# CAR DC6:0

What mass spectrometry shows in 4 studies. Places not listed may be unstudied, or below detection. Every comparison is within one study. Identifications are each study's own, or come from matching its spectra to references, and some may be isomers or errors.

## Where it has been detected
blood plasma (Canis lupus familiaris) — 1 study
blood plasma (Homo sapiens) — 1 study
blood serum (Mus musculus) — 1 study
feces (Mus musculus) — 1 study
cerebral cortex (Mus musculus) — 1 study
feces (microbial community with Homo sapiens) — 1 study

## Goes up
grain-based chow vs low-fiber purified diet, both with anti-PD-1 [feces of female C57BL/6J mice bearing subcutaneous tumors]: 5.7x (n=6)